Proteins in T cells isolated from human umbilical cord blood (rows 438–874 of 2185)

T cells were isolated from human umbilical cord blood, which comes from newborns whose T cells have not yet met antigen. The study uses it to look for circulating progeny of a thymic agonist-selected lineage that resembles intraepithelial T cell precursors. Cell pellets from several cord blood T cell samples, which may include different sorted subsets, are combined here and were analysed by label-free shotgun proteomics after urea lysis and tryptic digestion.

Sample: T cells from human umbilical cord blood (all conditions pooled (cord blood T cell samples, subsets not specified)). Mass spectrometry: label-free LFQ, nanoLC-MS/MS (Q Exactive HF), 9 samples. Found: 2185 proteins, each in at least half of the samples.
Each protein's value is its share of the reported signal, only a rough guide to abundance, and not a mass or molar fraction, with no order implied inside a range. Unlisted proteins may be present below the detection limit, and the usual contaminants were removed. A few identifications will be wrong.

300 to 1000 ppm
- Medium-chain specific acyl-CoA dehydrogenase, mitochondrial (ACADM) [P11310]
- Serine/threonine-protein phosphatase 6 regulatory ankyrin repeat subunit B (ANKRD44) [Q8N8A2]
- AP-2 complex subunit beta (AP2B1) [P63010]
- Serine-protein kinase ATM (ATM) [Q13315]
- Sarcoplasmic/endoplasmic reticulum calcium ATPase 3 (ATP2A3) [Q93084]
- ATPase inhibitor, mitochondrial (ATP5IF1) [Q9UII2]
- Azurocidin (AZU1) [P20160]
- Myc box-dependent-interacting protein 1 (BIN1) [O00499]
- Macrophage-capping protein (CAPG) [P40121]
- CD44 antigen (CD44) [P16070]
- Coronin-7 (CORO7) [P57737]
- DAZ-associated protein 1 (DAZAP1) [Q96EP5]
- ATP-dependent RNA helicase DDX3X (DDX3X/DDX3Y) [O00571]
- Probable ATP-dependent RNA helicase DDX5 (DDX5) [P17844]
- Protein DEK (DEK) [P35659]
- Dihydrolipoyllysine-residue succinyltransferase component of 2-oxoglutarate dehydrogenase complex, mitochondrial (DLST) [P36957]
- DnaJ homolog subfamily C member 8 (DNAJC8) [O75937]
- Dedicator of cytokinesis protein 2 (DOCK2) [Q92608]
- Enoyl-CoA hydratase, mitochondrial (ECHS1) [P30084]
- Elongation factor 1-beta (EEF1B2) [P24534]
- Electron transfer flavoprotein subunit beta (ETFB) [P38117]
- Peptidyl-prolyl cis-trans isomerase FKBP1A (FKBP1A) [P62942]
- Peptidyl-prolyl cis-trans isomerase FKBP4 (FKBP4) [Q02790]
- Formin-like protein 1 (FMNL1) [O95466]
- FYN-binding protein 1 (FYB1) [O15117]
- Guanine nucleotide-binding protein G(I)/G(S)/G(T) subunit beta-1 (GNB1) [P62873]
- Growth factor receptor-bound protein 2 (GRB2) [P62993]
- Heterogeneous nuclear ribonucleoprotein D-like (HNRNPDL) [O14979]
- Isoleucine--tRNA ligase, cytoplasmic (IARS1) [P41252]
- Integrin alpha-L (ITGAL) [P20701]
- Lysine--tRNA ligase (KARS1) [Q15046]
- Lymphocyte cytosolic protein 2 (LCP2) [Q13094]
- C-1-tetrahydrofolate synthase, cytoplasmic (MTHFD1) [P11586]
- Nascent polypeptide-associated complex subunit alpha (NACA) [Q13765]
- NADH-ubiquinone oxidoreductase 75 kDa subunit, mitochondrial (NDUFS1) [P28331]
- Ubiquitin thioesterase OTUB1 (OTUB1) [Q96FW1]
- Protein PAXX (PAXX) [Q9BUH6]
- Poly(rC)-binding protein 2 (PCBP2) [Q15366]
- Programmed cell death 6-interacting protein (PDCD6IP) [Q8WUM4]
- Pyruvate dehydrogenase E1 component subunit beta, mitochondrial (PDHB) [P11177]
- Perilipin-3 (PLIN3) [O60664]
- Protein PML (PML) [P29590]
- Inorganic pyrophosphatase (PPA1) [Q15181]
- Peptidyl-prolyl cis-trans isomerase B (PPIB) [P23284]
- Serine/threonine-protein phosphatase 2A catalytic subunit alpha isoform (PPP2CA) [P67775]
- Ribose-phosphate pyrophosphokinase 1 (PRPS1) [P60891]
- PC4 and SFRS1-interacting protein (PSIP1) [O75475]
- Proteasome subunit alpha type-4 (PSMA4) [P25789]
- Proteasome subunit beta type-1 (PSMB1) [P20618]
- 26S proteasome non-ATPase regulatory subunit 2 (PSMD2) [Q13200]
- Ras-related protein Rab-11B (RAB11B) [Q15907]
- Ras-related protein Rab-1B (RAB1B) [Q9H0U4]
- ATP-dependent DNA helicase Q1 (RECQL) [P46063]
- Large ribosomal subunit protein eL30 (RPL30) [P62888]
- Large ribosomal subunit protein P1 (RPLP1) [P05386]
- Small ribosomal subunit protein uS17 (RPS11) [P62280]
- Small ribosomal subunit protein uS11 (RPS14) [P62263]
- Small ribosomal subunit protein eS19 (RPS19) [P39019]
- Small ribosomal subunit protein uS5 (RPS2) [P15880]
- Small ribosomal subunit protein uS10 (RPS20) [P60866]
- Small ribosomal subunit protein eS6 (RPS6) [P62753]
- Small ribosomal subunit protein eS8 (RPS8) [P62241]
- RNA transcription, translation and transport factor protein (RTRAF) [Q9Y224]
- SAP domain-containing ribonucleoprotein (SARNP) [P82979]
- Leukocyte elastase inhibitor (SERPINB1) [P30740]
- Splicing factor 3A subunit 3 (SF3A3) [Q12874]
- SH3 domain-binding protein 1 (SH3BP1/BARGIN) [Q9Y3L3]
- SH3 domain-containing kinase-binding protein 1 (SH3KBP1) [Q96B97]
- Signal-induced proliferation-associated protein 1 (SIPA1) [Q96FS4]
- Solute carrier family 25 member 3 (SLC25A3) [Q00325]
- ADP/ATP translocase 2 (SLC25A5) [P05141]
- Structural maintenance of chromosomes protein 1A (SMC1A) [Q14683]
- Staphylococcal nuclease domain-containing protein 1 (SND1) [Q7KZF4]
- Serrate RNA effector molecule homolog (SRRT) [Q9BXP5]
- Hsc70-interacting protein (ST13/ST13P5/ST13P4) [P50502]
- Serine/threonine-protein kinase 10 (STK10) [O94804]
- Transcription elongation regulator 1 (TCERG1) [O14776]
- Tropomodulin-3 (TMOD3) [Q9NYL9]
- SUMO-conjugating enzyme UBC9 (UBE2I) [P63279]
- Vasodilator-stimulated phosphoprotein (VASP) [P50552]

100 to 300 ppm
- Alanine--tRNA ligase, cytoplasmic (AARS1) [P49588]
- Putative protein-lysine deacylase ABHD14B (ABHD14B) [Q96IU4]
- 3-ketoacyl-CoA thiolase, mitochondrial (ACAA2) [P42765]
- ATP-citrate synthase (ACLY) [P53396]
- Low molecular weight phosphotyrosine protein phosphatase (ACP1) [P24666]
- Actin-like protein 6A (ACTL6A) [O96019]
- Double-stranded RNA-specific adenosine deaminase (ADAR) [P55265]
- Alpha-adducin (ADD1) [P35611]
- Gamma-adducin (ADD3) [Q9UEY8]
- Adenosine kinase (ADK) [P55263]
- Adenylosuccinate lyase (ADSL) [P30566]
- N(4)-(beta-N-acetylglucosaminyl)-L-asparaginase (AGA) [P20933]
- Activator of 90 kDa heat shock protein ATPase homolog 1 (AHSA1) [O95433]
- Apoptosis-inducing factor 1, mitochondrial (AIFM1) [O95831]
- AH receptor-interacting protein (AIP) [O00170]
- Aldo-keto reductase family 1 member A1 (AKR1A1) [P14550]
- Fructose-bisphosphate aldolase C (ALDOC) [P09972]
- Acidic leucine-rich nuclear phosphoprotein 32 family member E (ANP32E) [Q9BTT0]
- Annexin A7 (ANXA7) [P20073]
- Acylamino-acid-releasing enzyme (APEH) [P13798]
- Apoptosis inhibitor 5 (API5) [Q9BZZ5]
- Adipocyte plasma membrane-associated protein (APMAP) [Q9HDC9]
- Coatomer subunit delta (ARCN1) [P48444]
- Arginine and glutamate-rich protein 1 (ARGLU1) [Q9NWB6]
- Rho GTPase-activating protein 25 (ARHGAP25) [P42331]
- Actin-related protein 2/3 complex subunit 5-like protein (ARPC5L) [Q9BPX5]
- Sodium/potassium-transporting ATPase subunit alpha-1 (ATP1A1) [P05023]
- ATP synthase F(1) complex subunit gamma, mitochondrial (ATP5F1C) [P36542]
- ATP synthase peripheral stalk subunit b, mitochondrial (ATP5PB) [P24539]
- ATP synthase peripheral stalk subunit F6, mitochondrial (ATP5PF) [P18859]
- ATP synthase peripheral stalk subunit OSCP, mitochondrial (ATP5PO) [P48047]
- BPTF-associated chromatin complex component 1 (BACC1) [Q8IXM2]
- B-cell receptor-associated protein 31 (BCAP31) [P51572]
- Branched-chain-amino-acid aminotransferase, mitochondrial (BCAT2) [O15382]
- Bcl-2-associated transcription factor 1 (BCLAF1) [Q9NYF8]
- BolA-like protein 2 (BOLA2) [Q9H3K6]
- Mitotic checkpoint protein BUB3 (BUB3) [O43684]
- Multifunctional protein CAD (CAD) [P27708]
- Cathelicidin antimicrobial peptide (CAMP) [P49913]
- Calpain-1 catalytic subunit (CAPN1) [P07384]
- Calpain small subunit 1 (CAPNS1) [P04632]
- F-actin-capping protein subunit alpha-2 (CAPZA2) [P47755]
- Calpastatin (CAST) [P20810]
- Chromobox protein homolog 1 (CBX1) [P83916]
- Chromobox protein homolog 5 (CBX5) [P45973]
- Cell division cycle and apoptosis regulator protein 1 (CCAR1) [Q8IX12]
- Copper chaperone for superoxide dismutase (CCS) [O14618]
- T-cell surface glycoprotein CD3 epsilon chain (CD3E) [P07766]
- T-cell surface glycoprotein CD5 (CD5) [P06127]
- T-cell surface glycoprotein CD8 alpha chain (CD8A) [P01732]
- Hsp90 co-chaperone Cdc37 (CDC37) [Q16543]
- Protein CDV3 homolog (CDV3) [Q9UKY7]
- CUGBP Elav-like family member 2 (CELF2) [O95319]
- MICOS complex subunit MIC19 (CHCHD3) [Q9NX63]
- Charged multivesicular body protein 4b (CHMP4B) [Q9H444]
- Cold-inducible RNA-binding protein (CIRBP) [Q14011]
- Galectin-10 (CLC) [Q05315]
- Clathrin light chain A (CLTA) [P09496]
- UMP-CMP kinase (CMPK1) [P30085]
- Coatomer subunit alpha (COPA) [P53621]
- Coatomer subunit beta (COPB1) [P53618]
- Coatomer subunit beta' (COPB2) [P35606]
- Coatomer subunit gamma-1 (COPG1) [Q9Y678]
- Cytochrome c oxidase subunit 7A2, mitochondrial (COX7A2) [P14406]
- Cleavage and polyadenylation specificity factor subunit 2 (CPSF2) [Q9P2I0]
- Cleavage and polyadenylation specificity factor subunit 6 (CPSF6) [Q16630]
- Crk-like protein (CRKL) [P46109]
- Cytokine receptor-like factor 3 (CRLF3) [Q8IUI8]
- Quinone oxidoreductase (CRYZ) [Q08257]
- Cleavage stimulation factor subunit 2 (CSTF2) [P33240]
- C-terminal-binding protein 1 (CTBP1) [Q13363]
- Cathepsin G (CTSG) [P08311]
- Cytochrome c (CYCS) [P99999]
- Cytoplasmic FMR1-interacting protein 2 (CYFIP2) [Q96F07]
- Drebrin (DBN1) [Q16643]
- Deoxycytidine kinase (DCK) [P27707]
- m7GpppX diphosphatase (DCPS) [Q96C86]
- ATP-dependent RNA helicase DDX39A (DDX39A) [O00148]
- Probable ATP-dependent RNA helicase DDX46 (DDX46) [Q7L014]
- Differentially expressed in FDCP 6 homolog (DEF6) [Q9H4E7]
- Diablo IAP-binding mitochondrial protein (DIABLO) [Q9NR28]
- H/ACA ribonucleoprotein complex subunit DKC1 (DKC1) [O60832]
- Dynamin-2 (DNM2) [P50570]
- Dipeptidyl peptidase 3 (DPP3) [Q9NY33]
- Dihydropyrimidinase-related protein 2 (DPYSL2) [Q16555]
- Cytoplasmic dynein 2 heavy chain 1 (DYNC2H1) [Q8NCM8]
- Delta(3,5)-Delta(2,4)-dienoyl-CoA isomerase, mitochondrial (ECH1) [Q13011]
- EF-hand domain-containing protein D2 (EFHD2) [Q96C19]
- EH domain-containing protein 1 (EHD1) [Q9H4M9]
- Eukaryotic translation initiation factor 2 subunit 1 (EIF2S1) [P05198]
- Eukaryotic translation initiation factor 2 subunit 2 (EIF2S2) [P20042]
- Eukaryotic translation initiation factor 2 subunit 3 (EIF2S3/EIF2S3B) [P41091]
- Eukaryotic translation initiation factor 3 subunit B (EIF3B) [P55884]
- Eukaryotic translation initiation factor 3 subunit C (EIF3C/EIF3CL) [Q99613]
- Eukaryotic translation initiation factor 3 subunit E (EIF3E) [P60228]
- Eukaryotic translation initiation factor 3 subunit F (EIF3F) [O00303]
- Eukaryotic translation initiation factor 3 subunit G (EIF3G) [O75821]
- Eukaryotic translation initiation factor 3 subunit I (EIF3I) [Q13347]
- Eukaryotic translation initiation factor 3 subunit J (EIF3J) [O75822]
- Eukaryotic translation initiation factor 3 subunit L (EIF3L) [Q9Y262]
- Eukaryotic initiation factor 4A-II (EIF4A2) [Q14240]
- Eukaryotic translation initiation factor 4B (EIF4B) [P23588]
- Eukaryotic translation initiation factor 4H (EIF4H) [Q15056]
- Eukaryotic translation initiation factor 6 (EIF6) [P56537]
- Elongin-B (ELOB) [Q15370]
- Echinoderm microtubule-associated protein-like 4 (EML4) [Q9HC35]
- Alpha-endosulfine (ENSA) [O43768]
- Bifunctional glutamate/proline--tRNA ligase (EPRS1) [P07814]
- Endoplasmic reticulum aminopeptidase 1 (ERAP1) [Q9NZ08]
- ERO1-like protein alpha (ERO1A) [Q96HE7]
- Endoplasmic reticulum resident protein 29 (ERP29) [P30040]
- Extended synaptotagmin-2 (ESYT2) [A0FGR8]
- Protein FAM107B (FAM107B) [Q9H098]
- Phenylalanine--tRNA ligase beta subunit (FARSB) [Q9NSD9]
- Fumarate hydratase, mitochondrial (FH) [P07954]
- Peptidyl-prolyl cis-trans isomerase FKBP3 (FKBP3) [Q00688]
- Peptidyl-prolyl cis-trans isomerase FKBP5 (FKBP5) [Q13451]
- RNA-binding protein FUS (FUS) [P35637]
- Ras GTPase-activating protein-binding protein 1 (G3BP1) [Q13283]
- Trifunctional purine biosynthetic protein adenosine-3 (GART) [P22102]
- Rab GDP dissociation inhibitor alpha (GDI1) [P31150]
- Glutaredoxin-1 (GLRX) [P35754]
- Guanine nucleotide-binding protein G(I)/G(S)/G(O) subunit gamma-2 (GNG2) [P59768]
- GRB2-related adapter protein 2 (GRAP2) [O75791]
- Eukaryotic peptide chain release factor GTP-binding subunit ERF3A (GSPT1) [P15170]
- Glutathione S-transferase omega-1 (GSTO1) [P78417]
- General transcription factor II-I (GTF2I) [P78347]
- Granzyme K (GZMK) [P49863]
- Histone H1.10 (H1-10) [Q92522]
- Hydroxyacyl-coenzyme A dehydrogenase, mitochondrial (HADH) [Q16836]
- Trifunctional enzyme subunit beta, mitochondrial (HADHB) [P55084]
- HLA class I histocompatibility antigen, A alpha chain (HLA-A) [P04439]
- High mobility group protein HMG-I/HMG-Y (HMGA1) [P17096]
- Non-histone chromosomal protein HMG-14 (HMGN1) [P05114]
- Non-histone chromosomal protein HMG-17 (HMGN2/HMGN3) [P05204]
- Heme oxygenase 2 (HMOX2) [P30519]
- Heterogeneous nuclear ribonucleoprotein A/B (HNRNPAB) [Q99729]
- Heterogeneous nuclear ribonucleoprotein H2 (HNRNPH2) [P55795]
- Heterogeneous nuclear ribonucleoprotein H3 (HNRNPH3) [P31942]
- Hypoxanthine-guanine phosphoribosyltransferase (HPRT1) [P00492]
- Heat shock protein beta-1 (HSPB1) [P04792]
- Isocitrate dehydrogenase [NAD] subunit alpha, mitochondrial (IDH3A) [P50213]
- Inositol monophosphatase 1 (IMPA1) [P29218]
- Inosine-5'-monophosphate dehydrogenase 2 (IMPDH2) [P12268]
- Phosphatidylinositol 3,4,5-trisphosphate 5-phosphatase 1 (INPP5D) [Q92835]
- Importin-5 (IPO5) [O00410]
- Integrin alpha-M (ITGAM) [P11215]
- Isovaleryl-CoA dehydrogenase, mitochondrial (IVD) [P26440]
- Voltage-gated potassium channel subunit beta-2 (KCNAB2) [Q13303]
- Lysosome-associated membrane glycoprotein 1 (LAMP1) [P11279]
- Cytosol aminopeptidase (LAP3) [P28838]
- Galectin-1 (LGALS1) [P09382]
- LIM domain-containing protein 2 (LIMD2) [Q9BT23]
- Leucine-rich PPR motif-containing protein, mitochondrial (LRPPRC) [P42704]
- U6 snRNA-associated Sm-like protein LSm3 (LSM3) [P62310]
- U6 snRNA-associated Sm-like protein LSm4 (LSM4) [Q9Y4Z0]
- U6 snRNA-associated Sm-like protein LSm8 (LSM8) [O95777]
- Protein mago nashi homolog 2 (MAGOHB) [Q96A72]
- Microtubule-associated protein 4 (MAP4) [P27816]
- Mitogen-activated protein kinase 1 (MAPK1) [P28482]
- S-adenosylmethionine synthase isoform type-2 (MAT2A) [P31153]
- Muscleblind-like protein 1 (MBNL1/MBNL2) [Q9NR56]
- NAD-dependent malic enzyme, mitochondrial (ME2) [P23368]
- Methyl-CpG-binding protein 2 (MECP2) [P51608]
- Cytochrome c oxidase subunit 2 (MT-CO2) [P00403]
- Metastasis-associated protein MTA2 (MTA2) [O94776]
- Major vault protein (MVP) [Q14764]
- Alpha-soluble NSF attachment protein (NAPA) [P54920]
- Condensin-2 complex subunit H2 (NCAPH2) [Q6IBW4]
- NADH dehydrogenase [ubiquinone] iron-sulfur protein 6, mitochondrial (NDUFS6) [O75380]
- Nuclear factor NF-kappa-B p105 subunit (NFKB1) [P19838]
- Nucleoside diphosphate kinase B (NME2/NME2P1) [P22392]
- Nucleolar and coiled-body phosphoprotein 1 (NOLC1) [Q14978]
- Nitric oxide synthase-interacting protein (NOSIP) [Q9Y314]
- Puromycin-sensitive aminopeptidase (NPEPPS) [P55786]
- Vesicle-fusing ATPase (NSF) [P46459]
- NSFL1 cofactor p47 (NSFL1C) [Q9UNZ2]
- Nucleobindin-2 (NUCB2) [P80303]
- Nuclear ubiquitous casein and cyclin-dependent kinase substrate 1 (NUCKS1) [Q9H1E3]
- Nuclear migration protein nudC (NUDC) [Q9Y266]
- Cleavage and polyadenylation specificity factor subunit 5 (NUDT21) [O43809]
- ADP-sugar pyrophosphatase (NUDT5) [Q9UKK9]
- Nuclear pore membrane glycoprotein 210 (NUP210) [Q8TEM1]
- 2-oxoglutarate dehydrogenase complex component E1 (OGDH) [Q02218]
- Osteoclast-stimulating factor 1 (OSTF1) [Q92882]
- Succinyl-CoA:3-ketoacid coenzyme A transferase 1, mitochondrial (OXCT1) [P55809]
- Polyadenylate-binding protein 2 (PABPN1) [Q86U42]
- Platelet-activating factor acetylhydrolase IB subunit beta (PAFAH1B1) [P43034]
- Bifunctional phosphoribosylaminoimidazole carboxylase/phosphoribosylaminoimidazole succinocarboxamide synthetase (PAICS) [P22234]
- Protein-L-isoaspartate(D-aspartate) O-methyltransferase (PCMT1) [P22061]
- Proliferating cell nuclear antigen (PCNA) [P12004]
- PEST proteolytic signal-containing nuclear protein (PCNP) [Q8WW12]
- Programmed cell death protein 6 (PDCD6) [O75340]
- Pyruvate dehydrogenase E1 component subunit alpha, somatic form, mitochondrial (PDHA1) [P08559]
- Protein disulfide-isomerase A6 (PDIA6) [Q15084]
- Xaa-Pro dipeptidase (PEPD) [P12955]
- ATP-dependent 6-phosphofructokinase, liver type (PFKL) [P17858]
- 6-phosphogluconolactonase (PGLS) [O95336]
- Phosphoglucomutase-1 (PGM1) [P36871]
- Phosphatidylinositol 5-phosphate 4-kinase type-2 alpha (PIP4K2A) [P48426]
- Pinin (PNN) [Q9H307]
- Inorganic pyrophosphatase 2, mitochondrial (PPA2) [Q9H2U2]
- Protein phosphatase 1B (PPM1B) [O75688]
- Protein phosphatase 1G (PPM1G) [O15355]
- Protein phosphatase 1 regulatory subunit 12A (PPP1R12A) [O14974]
- Phostensin (PPP1R18) [Q6NYC8]
- Protein phosphatase inhibitor 2 (PPP1R2/PPP1R2B) [P41236]
- cAMP-dependent protein kinase type I-alpha regulatory subunit (PRKAR1A) [P10644]
- cAMP-dependent protein kinase type II-alpha regulatory subunit (PRKAR2A) [P13861]
- Protein arginine N-methyltransferase 1 (PRMT1) [Q99873]
- Proteasome subunit beta type-10 (PSMB10) [P40306]
- Proteasome subunit beta type-2 (PSMB2) [P49721]
- Proteasome subunit beta type-3 (PSMB3) [P49720]
- Proteasome subunit beta type-4 (PSMB4) [P28070]
- 26S proteasome regulatory subunit 7 (PSMC2) [P35998]
- 26S proteasome regulatory subunit 6A (PSMC3) [P17980]
- 26S proteasome regulatory subunit 6B (PSMC4) [P43686]
- 26S proteasome regulatory subunit 8 (PSMC5) [P62195]
- 26S proteasome regulatory subunit 10B (PSMC6) [P62333]
- 26S proteasome non-ATPase regulatory subunit 1 (PSMD1) [Q99460]
- 26S proteasome non-ATPase regulatory subunit 11 (PSMD11) [O00231]
- 26S proteasome non-ATPase regulatory subunit 13 (PSMD13) [Q9UNM6]
- 26S proteasome non-ATPase regulatory subunit 3 (PSMD3) [O43242]
- 26S proteasome non-ATPase regulatory subunit 6 (PSMD6) [Q15008]
- Paraspeckle component 1 (PSPC1) [Q8WXF1]
- Protein tyrosine phosphatase receptor type C-associated protein (PTPRCAP) [Q14761]
- Paxillin (PXN) [P49023]
- Glycogen phosphorylase, brain form (PYGB) [P11216]
- Ras-related protein Rab-14 (RAB14) [P61106]
- Rab3 GTPase-activating protein non-catalytic subunit (RAB3GAP2) [Q9H2M9]
- Ras-related protein Rab-6A (RAB6A/RAB6B) [P20340]
- Ras-related protein Rab-7a (RAB7A) [P51149]
- DNA repair protein RAD50 (RAD50) [Q92878]
- Ran-specific GTPase-activating protein (RANBP1) [P43487]
- E3 SUMO-protein ligase RanBP2 (RANBP2) [P49792]
- Ran-binding protein 3 (RANBP3) [Q9H6Z4]
- Rap1 GTPase-GDP dissociation stimulator 1 (RAP1GDS1) [P52306]
- Histone-binding protein RBBP7 (RBBP7) [Q16576]
- RNA-binding protein 3 (RBM3) [P98179]
- RNA-binding protein 39 (RBM39) [Q14498]
- CapZ-interacting protein (RCSD1) [Q6JBY9]
- Regulator of G-protein signaling 10 (RGS10) [O43665]
- Rho-related BTB domain-containing protein 3 (RHOBTB3) [O94955]
- Rho-related GTP-binding protein RhoG (RHOG) [P84095]
- Replication protein A 32 kDa subunit (RPA2) [P15927]
- Replication protein A 14 kDa subunit (RPA3) [P35244]
- Ribose-5-phosphate isomerase (RPIA) [P49247]
- Large ribosomal subunit protein uL16 (RPL10) [P27635]
- Large ribosomal subunit protein uL5 (RPL11) [P62913]
- Large ribosomal subunit protein uL11 (RPL12) [P30050]
- Large ribosomal subunit protein eL13 (RPL13) [P26373]
- Large ribosomal subunit protein eL14 (RPL14) [P50914]
- Large ribosomal subunit protein uL22 (RPL17) [P18621]
- Large ribosomal subunit protein eL18 (RPL18) [Q07020]
- Large ribosomal subunit protein eL19 (RPL19) [P84098]
- Large ribosomal subunit protein eL22 (RPL22) [P35268]
- Large ribosomal subunit protein uL14 (RPL23) [P62829]
- Large ribosomal subunit protein uL15 (RPL27A) [P46776]
- Large ribosomal subunit protein eL28 (RPL28) [P46779]
- Large ribosomal subunit protein eL29 (RPL29) [P47914]
- Large ribosomal subunit protein eL32 (RPL32) [P62910]
- Large ribosomal subunit protein uL6 (RPL9) [P32969]
- Dolichyl-diphosphooligosaccharide--protein glycosyltransferase subunit 2 (RPN2) [P04844]
- Small ribosomal subunit protein eS10 (RPS10/RPS10P5) [P46783]
- Small ribosomal subunit protein uS15 (RPS13) [P62277]
- Small ribosomal subunit protein uS8 (RPS15A) [P62244]
- Small ribosomal subunit protein uS9 (RPS16) [P62249]
- Small ribosomal subunit protein eS17 (RPS17) [P08708]
- Small ribosomal subunit protein uS12 (RPS23) [P62266]
- Small ribosomal subunit protein eS25 (RPS25) [P62851]
- Small ribosomal subunit protein eS27 (RPS27) [P42677]
- Small ribosomal subunit protein eS28 (RPS28) [P62857]
- Small ribosomal subunit protein uS7 (RPS5) [P46782]
- Ribosomal protein S6 kinase alpha-3 (RPS6KA3) [P51812]
- RuvB-like 1 (RUVBL1) [Q9Y265]
- Protein S100-A12 (S100A12) [P80511]
- SUMO-activating enzyme subunit 1 (SAE1) [Q9UBE0]
- Small COPII coat GTPase SAR1A (SAR1A) [Q9NR31]
- Serine--tRNA ligase, cytoplasmic (SARS1) [P49591]
- Spliceosome associated factor 3, U4/U6 recycling protein (SART3) [Q15020]
- SAM and SH3 domain-containing protein 3 (SASH3) [O75995]
- Succinate dehydrogenase [ubiquinone] iron-sulfur subunit, mitochondrial (SDHB) [P21912]
- Protein SEC13 homolog (SEC13) [P55735]
- Selenide, water dikinase 1 (SEPHS1) [P49903]
- Septin-11 (SEPTIN11) [Q9NVA2]
- Splicing factor 3A subunit 2 (SF3A2) [Q15428]
- Splicing factor 3B subunit 5 (SF3B5) [Q9BWJ5]
- Sideroflexin-1 (SFXN1) [Q9H9B4]
- SH2 domain-containing protein 1A (SH2D1A) [O60880]
- Adapter SH3BGRL (SH3BGRL) [O75368]
- S-phase kinase-associated protein 1 (SKP1) [P63208]
- Mitochondrial 2-oxoglutarate/malate carrier protein (SLC25A11) [Q02978]
- SWI/SNF-related matrix-associated actin-dependent regulator of chromatin subfamily A member 5 (SMARCA5) [O60264]
- SWI/SNF complex subunit SMARCC2 (SMARCC2) [Q8TAQ2]
- U2 small nuclear ribonucleoprotein A' (SNRPA1) [P09661]
- Small nuclear ribonucleoprotein Sm D1 (SNRPD1) [P62314]
- Small nuclear ribonucleoprotein-associated protein N (SNRPN/SNRPB) [P63162]
- Protein SON (SON) [P18583]
- Sulfide:quinone oxidoreductase, mitochondrial (SQOR) [Q9Y6N5]
- Sorcin (SRI) [P30626]
- Signal recognition particle 14 kDa protein (SRP14) [P37108]
- Serine/arginine repetitive matrix protein 2 (SRRM2) [Q9UQ35]
- Serine/arginine-rich splicing factor 10 (SRSF10) [O75494]
- Serine/arginine-rich splicing factor 9 (SRSF9) [Q13242]
- FACT complex subunit SSRP1 (SSRP1) [Q08945]
- Signal transducer and activator of transcription 5A (STAT5A) [P42229]
- Serine/threonine-protein kinase 26 (STK26) [Q9P289]
- Serine-threonine kinase receptor-associated protein (STRAP) [Q9Y3F4]
- Succinate--CoA ligase [ADP/GDP-forming] subunit alpha, mitochondrial (SUCLG1) [P53597]
- Succinate--CoA ligase [GDP-forming] subunit beta, mitochondrial (SUCLG2) [Q96I99]
- Small ubiquitin-related modifier 1 (SUMO1) [P63165]
- FACT complex subunit SPT16 (SUPT16H) [Q9Y5B9]
- Nesprin-1 (SYNE1) [Q8NF91]
- Antigen peptide transporter 2 (TAP2) [Q03519]
- Tapasin (TAPBP) [O15533]
- TAR DNA-binding protein 43 (TARDBP) [Q13148]
- Tubulin-specific chaperone A (TBCA) [O75347]
- Tubulin-folding cofactor B (TBCB) [Q99426]
- Transcription elongation factor A protein 1 (TCEA1) [P23193]
- Transmembrane protein 43 (TMEM43) [Q9BTV4]
- Transportin-1 (TNPO1) [Q92973]
- DNA topoisomerase 1 (TOP1) [P11387]
- DNA topoisomerase 2-beta (TOP2B) [Q02880]
- Torsin-1A-interacting protein 1 (TOR1AIP1) [Q5JTV8]
- Tumor protein D54 (TPD52L2) [O43399]
- Tripeptidyl-peptidase 1 (TPP1) [O14773]
- Translin (TSN) [Q15631]
- Thiosulfate:glutathione sulfurtransferase (TSTD1) [Q8NFU3]
- Tubulin alpha-4A chain (TUBA4A) [P68366]
- Thioredoxin domain-containing protein 17 (TXNDC17) [Q9BRA2]
- Thioredoxin-like protein 1 (TXNL1) [O43396]
- Thioredoxin reductase 1, cytoplasmic (TXNRD1) [Q16881]
- Splicing factor U2AF 35 kDa subunit (U2AF1) [Q01081]
- SUMO-activating enzyme subunit 2 (UBA2) [Q9UBT2]
- Ubiquitin-like modifier-activating enzyme 6 (UBA6) [A0AVT1]
- Ubiquitin-conjugating enzyme E2 L3 (UBE2L3) [P68036]
- Ubiquilin-1 (UBQLN1) [Q9UMX0]
- Nucleolar transcription factor 1 (UBTF) [P17480]
- UDP-glucose:glycoprotein glucosyltransferase 1 (UGGT1) [Q9NYU2]
- UTP--glucose-1-phosphate uridylyltransferase (UGP2) [Q16851]
- Cytochrome b-c1 complex subunit 7 (UQCRB) [P14927]
- Cytochrome b-c1 complex subunit 2, mitochondrial (UQCRC2) [P22695]
- Cytochrome b-c1 complex subunit Rieske, mitochondrial (UQCRFS1/UQCRFS1P1) [P47985]
- Ubiquitin carboxyl-terminal hydrolase 14 (USP14) [P54578]
- Ubiquitin carboxyl-terminal hydrolase 7 (USP7) [Q93009]
- Vesicle-associated membrane protein-associated protein A (VAPA) [Q9P0L0]
- Valine--tRNA ligase (VARS1) [P26640]
- Vinculin (VCL) [P18206]
- Non-selective voltage-gated ion channel VDAC3 (VDAC3) [Q9Y277]
- Vacuolar protein sorting-associated protein 35 (VPS35) [Q96QK1]
- Actin nucleation-promoting factor WAS (WAS) [P42768]
- WAS/WASL-interacting protein family member 1 (WIPF1) [O43516]
- Y-box-binding protein 1 (YBX1) [P67809]
- 14-3-3 protein eta (YWHAH) [Q04917]
- Tyrosine-protein kinase ZAP-70 (ZAP70) [P43403]
- Zinc finger CCCH-type antiviral protein 1 (ZC3HAV1) [Q7Z2W4]
- BUB3-interacting and GLEBS motif-containing protein ZNF207 (ZNF207) [O43670]